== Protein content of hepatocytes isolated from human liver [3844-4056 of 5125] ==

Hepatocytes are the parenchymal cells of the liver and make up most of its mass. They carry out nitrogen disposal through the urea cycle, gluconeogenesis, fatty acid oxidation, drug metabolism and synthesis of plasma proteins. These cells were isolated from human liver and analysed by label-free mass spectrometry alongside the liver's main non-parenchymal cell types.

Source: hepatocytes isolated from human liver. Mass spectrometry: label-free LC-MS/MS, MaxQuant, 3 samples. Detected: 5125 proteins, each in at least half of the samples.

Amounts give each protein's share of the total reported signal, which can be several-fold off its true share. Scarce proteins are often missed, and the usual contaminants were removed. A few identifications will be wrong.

gene_name	accession	protein	share (ppm)	detected_in
WDR12	Q9GZL7	Ribosome biogenesis protein WDR12	3	2/3
ITSN2	Q9NZM3	Intersectin-2	3	3/3
POGLUT1	Q8NBL1	Protein O-glucosyltransferase 1	3	3/3
NAP1L1	P55209	Nucleosome assembly protein 1-like 1	3	3/3
TCF25	Q9BQ70	Ribosome quality control complex subunit TCF25	3	3/3
CFHR1	Q03591	Complement factor H-related protein 1	3	2/3
TMEM62	Q0P6H9	Transmembrane protein 62	2.9	3/3
RELCH	Q9P260	RAB11-binding protein RELCH	2.9	3/3
IAH1	Q2TAA2	Isoamyl acetate-hydrolyzing esterase 1 homolog	2.9	3/3
VCPIP1	Q96JH7	Deubiquitinating protein VCPIP1	2.9	3/3
MRPS12	O15235	Small ribosomal subunit protein uS12m	2.9	2/3
WDR77	Q9BQA1	Methylosome protein WDR77	2.9	3/3
HNRNPLL	Q8WVV9	Heterogeneous nuclear ribonucleoprotein L-like	2.9	3/3
GTF2H3	Q13889	General transcription factor IIH subunit 3	2.9	3/3
CHMP4B	Q9H444	Charged multivesicular body protein 4b	2.9	3/3
SLC35C1	Q96A29	GDP-fucose transporter 1	2.9	3/3
NDFIP1	Q9BT67	NEDD4 family-interacting protein 1	2.9	2/3
UBE2M	P61081	NEDD8-conjugating enzyme Ubc12	2.9	3/3
BCAS2	O75934	Pre-mRNA-splicing factor SPF27	2.9	3/3
GJB2	P29033	Gap junction beta-2 protein	2.9	3/3
POLD1	P28340	DNA polymerase delta catalytic subunit	2.9	3/3
ANAPC7	Q9UJX3	Anaphase-promoting complex subunit 7	2.9	2/3
SIRT2	Q8IXJ6	NAD-dependent protein deacetylase sirtuin-2	2.9	3/3
RICTOR	Q6R327	Rapamycin-insensitive companion of mTOR	2.9	3/3
UTP4	Q969X6	U3 small nucleolar RNA-associated protein 4 homolog	2.9	3/3
AKAP8	O43823	A-kinase anchor protein 8	2.9	3/3
ATP6V1D	Q9Y5K8	V-type proton ATPase subunit D	2.9	3/3
C1QB	P02746	Complement C1q subcomponent subunit B	2.9	2/3
SCAP	Q12770	Sterol regulatory element-binding protein cleavage-activating protein	2.8	3/3
TRAPPC12	Q8WVT3	Trafficking protein particle complex subunit 12	2.8	2/3
DNAJB6	O75190	DnaJ homolog subfamily B member 6	2.8	2/3
APOC4	P55056	Apolipoprotein C-IV	2.8	2/3
CDK9	P50750	Cyclin-dependent kinase 9	2.8	3/3
GAR1	Q9NY12	H/ACA ribonucleoprotein complex subunit 1	2.8	2/3
PDPR	Q8NCN5	Pyruvate dehydrogenase phosphatase regulatory subunit, mitochondrial	2.8	3/3
ORMDL1	Q9P0S3	ORM1-like protein 1	2.8	3/3
NELFB	Q8WX92	Negative elongation factor B	2.8	3/3
STRN3	Q13033	Striatin-3	2.8	3/3
SLC1A4	P43007	Neutral amino acid transporter A	2.8	3/3
GIPC1	O14908	PDZ domain-containing protein GIPC1	2.8	3/3
UBA7	P41226	Ubiquitin-like modifier-activating enzyme 7	2.8	3/3
SHC1	P29353	SHC-transforming protein 1	2.8	3/3
TCEA1	P23193	Transcription elongation factor A protein 1	2.8	3/3
AGO1	Q9UL18	Protein argonaute-1	2.8	3/3
OGA	O60502	Protein O-GlcNAcase	2.8	3/3
URB1	O60287	Nucleolar pre-ribosomal-associated protein 1	2.8	3/3
SRBD1	Q8N5C6	S1 RNA-binding domain-containing protein 1	2.8	3/3
OSGEP	Q9NPF4	tRNA N6-adenosine threonylcarbamoyltransferase	2.8	3/3
CDC16	Q13042	Cell division cycle protein 16 homolog	2.8	3/3
MBNL2	Q5VZF2	Muscleblind-like protein 2	2.8	3/3
CHN2	P52757	Beta-chimaerin	2.8	3/3
RIGI	O95786	Antiviral innate immune response receptor RIG-I	2.8	3/3
ITPA	Q9BY32	Inosine triphosphate pyrophosphatase	2.8	3/3
DDI2	Q5TDH0	Protein DDI1 homolog 2	2.8	3/3
SYTL2	Q9HCH5	Synaptotagmin-like protein 2	2.8	2/3
TMEM68	Q96MH6	DGAT1/2-independent enzyme synthesizing storage lipids	2.8	3/3
NIF3L1	Q9GZT8	NIF3-like protein 1	2.8	3/3
F5	P12259	Coagulation factor V	2.7	3/3
RPUSD3	Q6P087	Mitochondrial mRNA pseudouridine synthase RPUSD3	2.7	2/3
RRM2B	Q7LG56	Ribonucleoside-diphosphate reductase subunit M2 B	2.7	3/3
NAE1	Q13564	NEDD8-activating enzyme E1 regulatory subunit	2.7	3/3
GMPS	P49915	GMP synthase [glutamine-hydrolyzing]	2.7	3/3
TUBGCP2	Q9BSJ2	Gamma-tubulin complex component 2	2.7	3/3
PNKP	Q96T60	Bifunctional polynucleotide phosphatase/kinase	2.7	3/3
CWC22	Q9HCG8	Pre-mRNA-splicing factor CWC22 homolog	2.7	3/3
PHLDB3	Q6NSJ2	Pleckstrin homology-like domain family B member 3	2.7	3/3
BCR	P11274	Breakpoint cluster region protein	2.7	2/3
CLDND1	Q9NY35	Claudin domain-containing protein 1	2.7	3/3
GYG1	P46976	Glycogenin-1	2.7	3/3
POGZ	Q7Z3K3	Pogo transposable element with ZNF domain	2.7	2/3
EXOC2	Q96KP1	Exocyst complex component 2	2.7	3/3
ITM2B	Q9Y287	Integral membrane protein 2B	2.7	3/3
FOXA1/FOXA3	P55317	Hepatocyte nuclear factor 3-alpha	2.7	3/3
ENOSF1	Q7L5Y1	Mitochondrial enolase superfamily member 1	2.7	3/3
COX14	Q96I36	Cytochrome c oxidase assembly protein COX14	2.7	3/3
MRPL58	Q14197	Large ribosomal subunit protein mL62	2.7	2/3
MTMR10	Q9NXD2	Myotubularin-related protein 10	2.7	3/3
SVIL	O95425	Supervillin	2.7	3/3
ATP8B1	O43520	Phospholipid-transporting ATPase IC	2.7	3/3
PAFAH1B3	Q15102	Platelet-activating factor acetylhydrolase IB subunit alpha1	2.7	2/3
DNAJB4	Q9UDY4	DnaJ homolog subfamily B member 4	2.7	3/3
RNASET2	O00584	Ribonuclease T2	2.7	3/3
ABCA2	Q9BZC7	ATP-binding cassette sub-family A member 2	2.7	2/3
GTF2F2	P13984	General transcription factor IIF subunit 2	2.7	3/3
MRRF	Q96E11	Ribosome-recycling factor, mitochondrial	2.7	2/3
ENDOG	Q14249	Endonuclease G, mitochondrial	2.7	2/3
INTS11	Q5TA45	Integrator complex subunit 11	2.6	3/3
ARMC8	Q8IUR7	Armadillo repeat-containing protein 8	2.6	3/3
PXDC1	Q5TGL8	PX domain-containing protein 1	2.6	3/3
APOL6	Q9BWW8	Apolipoprotein L6	2.6	3/3
DENND4C	Q5VZ89	DENN domain-containing protein 4C	2.6	3/3
FADS3	Q9Y5Q0	Fatty acid desaturase 3	2.6	3/3
HMG20A	Q9NP66	High mobility group protein 20A	2.6	3/3
NRBP2	Q9NSY0	Nuclear receptor-binding protein 2	2.6	3/3
BCAM	P50895	Basal cell adhesion molecule	2.6	3/3
PLEKHA5	Q9HAU0	Pleckstrin homology domain-containing family A member 5	2.6	3/3
ATP2B1	P20020	Plasma membrane calcium-transporting ATPase 1	2.6	2/3
CNOT2	Q9NZN8	CCR4-NOT transcription complex subunit 2	2.6	3/3
COQ2	Q96H96	4-hydroxybenzoate polyprenyltransferase, mitochondrial	2.6	3/3
DNAJC7	Q99615	DnaJ homolog subfamily C member 7	2.6	2/3
NT5C3A	Q9H0P0	Cytosolic 5'-nucleotidase 3A	2.6	2/3
TSG101	Q99816	Tumor susceptibility gene 101 protein	2.6	3/3
FXR2	P51116	RNA-binding protein FXR2	2.6	3/3
MRPL2	Q5T653	Large ribosomal subunit protein uL2m	2.6	3/3
SLC15A4	Q8N697	Solute carrier family 15 member 4	2.6	3/3
MCRIP2	Q9BUT9	MAPK regulated corepressor interacting protein 2	2.6	3/3
SMAP	O00193	Small acidic protein	2.6	3/3
PPP4R2	Q9NY27	Serine/threonine-protein phosphatase 4 regulatory subunit 2	2.6	3/3
DDX51	Q8N8A6	ATP-dependent RNA helicase DDX51	2.6	3/3
MRPL47	Q9HD33	Large ribosomal subunit protein uL29m	2.6	2/3
PKN2	Q16513	Serine/threonine-protein kinase N2	2.6	3/3
EHD3	Q9NZN3	EH domain-containing protein 3	2.6	2/3
CASP6	P55212	Caspase-6	2.6	3/3
GPR108	Q9NPR9	Protein GPR108	2.6	3/3
SEMA4G	Q9NTN9	Semaphorin-4G	2.6	3/3
AQP3	Q92482	Aquaporin-3	2.6	2/3
TUBG1/TUBG2	P23258	Tubulin gamma-1 chain	2.6	3/3
NEDD4	P46934	E3 ubiquitin-protein ligase NEDD4	2.6	2/3
URGCP	Q8TCY9	Up-regulator of cell proliferation	2.6	3/3
POLD2	P49005	DNA polymerase delta subunit 2	2.5	3/3
DCTD	P32321	Deoxycytidylate deaminase	2.5	3/3
RIOX2	Q8IUF8	Ribosomal oxygenase 2	2.5	3/3
NECAP1	Q8NC96	Adaptin ear-binding coat-associated protein 1	2.5	3/3
ATP6V1H	Q9UI12	V-type proton ATPase subunit H	2.5	3/3
TPD52L1	Q16890	Tumor protein D53	2.5	2/3
STAU2	Q9NUL3	Double-stranded RNA-binding protein Staufen homolog 2	2.5	3/3
SCAF1	Q9H7N4	Splicing factor, arginine/serine-rich 19	2.5	3/3
PIN4	Q9Y237	Peptidyl-prolyl cis-trans isomerase NIMA-interacting 4	2.5	3/3
TRABD	Q9H4I3	TraB domain-containing protein	2.5	3/3
EP300	Q09472	Histone acetyltransferase p300	2.5	3/3
YES1	P07947	Tyrosine-protein kinase Yes	2.5	3/3
SAP30BP	Q9UHR5	SAP30-binding protein	2.5	3/3
UQCC5	Q8WVI0	Ubiquinol-cytochrome c reductase complex assembly factor 5	2.5	3/3
RPP38	P78345	Ribonuclease P protein subunit p38	2.5	3/3
DNAH14	Q0VDD8	Dynein axonemal heavy chain 14	2.5	2/3
STK24	Q9Y6E0	Serine/threonine-protein kinase 24	2.5	2/3
DIDO1	Q9BTC0	Death-inducer obliterator 1	2.5	3/3
RANBP10	Q6VN20	Ran-binding protein 10	2.4	3/3
DDX20	Q9UHI6	Probable ATP-dependent RNA helicase DDX20	2.4	3/3
WRNIP1	Q96S55	ATPase WRNIP1	2.4	3/3
STK16	O75716	Serine/threonine-protein kinase 16	2.4	3/3
MFSD12	Q6NUT3	Major facilitator superfamily domain-containing protein 12	2.4	3/3
BAZ1B	Q9UIG0	Tyrosine-protein kinase BAZ1B	2.4	2/3
NHLRC2	Q8NBF2	NHL repeat-containing protein 2	2.4	3/3
NHLRC1	Q6VVB1	E3 ubiquitin-protein ligase NHLRC1	2.4	3/3
OXLD1	Q5BKU9	Oxidoreductase-like domain-containing protein 1	2.4	3/3
LGALS9	O00182	Galectin-9	2.4	2/3
TBC1D5	Q92609	TBC1 domain family member 5	2.4	3/3
RSU1	Q15404	Ras suppressor protein 1	2.4	3/3
WDR45	Q9Y484	WD repeat domain phosphoinositide-interacting protein 4	2.4	3/3
CAMK2B	Q13554	Calcium/calmodulin-dependent protein kinase type II subunit beta	2.4	3/3
NPRL3	Q12980	GATOR1 complex protein NPRL3	2.4	3/3
SPOUT1	Q5T280	28S rRNA (uridine-N(3))-methyltransferase	2.4	2/3
PIGU	Q9H490	GPI-anchor transamidase component PIGU	2.4	2/3
TTC39B	Q5VTQ0	Tetratricopeptide repeat protein 39B	2.4	3/3
PPP6R3	Q5H9R7	Serine/threonine-protein phosphatase 6 regulatory subunit 3	2.4	3/3
CEMIP2	Q9UHN6	Cell surface hyaluronidase CEMIP2	2.4	3/3
NUP37	Q8NFH4	Nucleoporin Nup37	2.4	2/3
ATG9A	Q7Z3C6	Autophagy-related protein 9A	2.4	3/3
NIP7	Q9Y221	60S ribosome subunit biogenesis protein NIP7 homolog	2.4	2/3
BRD4	O60885	Bromodomain-containing protein 4	2.4	2/3
VPS39	Q96JC1	Vam6/Vps39-like protein	2.4	3/3
CEP170B	Q9Y4F5	Centrosomal protein of 170 kDa protein B	2.4	3/3
PGPEP1	Q9NXJ5	Pyroglutamyl-peptidase 1	2.4	3/3
PROX1	Q92786	Prospero homeobox protein 1	2.4	3/3
SERINC5	Q86VE9	Serine incorporator 5	2.4	3/3
LCAT	P04180	Phosphatidylcholine-sterol acyltransferase	2.4	2/3
AOC3	Q16853	Amine oxidase [copper-containing] 3	2.4	2/3
DICER1	Q9UPY3	Endoribonuclease Dicer	2.4	3/3
TMA16	Q96EY4	Translation machinery-associated protein 16	2.4	3/3
SLC66A3	Q8N755	Solute carrier family 66 member 3	2.4	3/3
PDCD5	O14737	Programmed cell death protein 5	2.4	2/3
INTS13	Q9NVM9	Integrator complex subunit 13	2.4	3/3
INTS7	Q9NVH2	Integrator complex subunit 7	2.4	3/3
LEPROT	O15243	Leptin receptor gene-related protein	2.4	3/3
NUDCD1	Q96RS6	NudC domain-containing protein 1	2.4	3/3
UBE3A	Q05086	Ubiquitin-protein ligase E3A	2.4	3/3
TMBIM1	Q969X1	Protein lifeguard 3	2.4	2/3
ADSS1	Q8N142	Adenylosuccinate synthetase isozyme 1	2.4	2/3
MOCS3	O95396	Adenylyltransferase and sulfurtransferase MOCS3	2.4	2/3
MRPL28	Q13084	Large ribosomal subunit protein bL28m	2.3	2/3
MEMO1	Q9Y316	Protein MEMO1	2.3	3/3
COMMD9	Q9P000	COMM domain-containing protein 9	2.3	3/3
C2CD5	Q86YS7	C2 domain-containing protein 5	2.3	3/3
MPV17L2	Q567V2	Mpv17-like protein 2	2.3	3/3
TRAF6	Q9Y4K3	TNF receptor-associated factor 6	2.3	3/3
BLOC1S3	Q6QNY0	Biogenesis of lysosome-related organelles complex 1 subunit 3	2.3	2/3
MAP4K4	O95819	Mitogen-activated protein kinase kinase kinase kinase 4	2.3	3/3
CDC23	Q9UJX2	Cell division cycle protein 23 homolog	2.3	3/3
CST3	P01034	Cystatin-C	2.3	2/3
MRPL21	Q7Z2W9	Large ribosomal subunit protein bL21m	2.3	3/3
FKRP	Q9H9S5	Ribitol 5-phosphate transferase FKRP	2.3	3/3
APP	P05067	Amyloid-beta precursor protein	2.3	3/3
DBR1	Q9UK59	Lariat debranching enzyme	2.3	3/3
PPP1R12C	Q9BZL4	Protein phosphatase 1 regulatory subunit 12C	2.3	2/3
SLC7A1	P30825	High affinity cationic amino acid transporter 1	2.3	2/3
TRAPPC8	Q9Y2L5	Trafficking protein particle complex subunit 8	2.3	3/3
BRI3	O95415	Membrane protein BRI3	2.3	3/3
SDHAF1	A6NFY7	Succinate dehydrogenase assembly factor 1, mitochondrial	2.3	2/3
PPP4C	P60510	Serine/threonine-protein phosphatase 4 catalytic subunit	2.3	3/3
COMMD10	Q9Y6G5	COMM domain-containing protein 10	2.3	3/3
AARSD1	Q9BTE6	Alanyl-tRNA editing protein Aarsd1	2.3	3/3
TMEM219	Q86XT9	Insulin-like growth factor-binding protein 3 receptor	2.3	3/3
SZRD1	Q7Z422	SUZ RNA-binding domain-containing	2.3	2/3
CCDC6	Q16204	Coiled-coil domain-containing protein 6	2.3	3/3
LIG3	P49916	DNA ligase 3	2.3	3/3
GDAP1	Q8TB36	Ganglioside-induced differentiation-associated protein 1	2.3	3/3
MPG	P29372	DNA-3-methyladenine glycosylase	2.3	3/3
IDNK	Q5T6J7	Probable gluconokinase	2.3	2/3
CCNK	O75909	Cyclin-K	2.3	3/3
ANKRD17	O75179	Ankyrin repeat domain-containing protein 17	2.3	3/3
GALNT4	Q8N4A0	Polypeptide N-acetylgalactosaminyltransferase 4	2.3	2/3
SURF6	O75683	Surfeit locus protein 6	2.3	3/3